== CELE_Y49E10.16 (Fungal lipase-type domain-containing protein), Caenorhabditis elegans [Q9XTU5] ==

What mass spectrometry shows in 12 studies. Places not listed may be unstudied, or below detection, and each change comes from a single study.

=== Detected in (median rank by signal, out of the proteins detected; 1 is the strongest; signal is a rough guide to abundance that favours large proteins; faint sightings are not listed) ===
intestine  rank 820 of 2100 (1 study)
whole body  rank 2300 of 5100 (3 studies, 1900 to 3000)
whole organism  rank 2400 of 4500 (3 studies, 1700 to 2600)
whole animal  rank 2600 of 5000 (3 studies, 2500 to 3200)
young adult  rank 3000 of 4900 (1 study)

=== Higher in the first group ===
day 5 vs day 1 of adulthood, wild type — whole adult C. elegans worms — 1.7× (n=4)

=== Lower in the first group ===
day 15 vs day 1 of adulthood, wild type — whole adult C. elegans worms — 2× (n=4)
cisplatin (300 ug/ml, 6 h) vs untreated — 1-day-old adult Caenorhabditis elegans wild-type worms — 1.8× (n=4)
cisplatin (300 ug/ml, 6 h) vs untreated, in sek-1 mutants — 1-day-old adult Caenorhabditis elegans sek-1 mutant worms — 1.6× (n=4)

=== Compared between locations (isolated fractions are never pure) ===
gonad vs intestine, single-worm tissue — Caenorhabditis elegans — quantified only in intestine, 1 worm (n=6)
gonad vs intestine, tissue pooled from five worms — Caenorhabditis elegans — quantified only in intestine, 5 worms (n=4)